## Macaca mulatta Solute carrier family 15 member 2 (SLC15A2)

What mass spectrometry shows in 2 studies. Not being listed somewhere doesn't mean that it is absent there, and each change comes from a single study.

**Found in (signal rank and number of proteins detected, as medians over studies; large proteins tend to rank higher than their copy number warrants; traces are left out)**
• seminal plasma [rank 840 of 1600 (1 study)]
• kidney [rank 1700 of 5900 (1 study)]
• superior temporal gyrus [rank 2300 of 6000 (1 study)]
• hypothalamus [rank 3000 of 6100 (1 study)]
• frontal pole [rank 3600 of 6000 (1 study)]
• supramarginal gyrus [rank 3600 of 6200 (1 study)]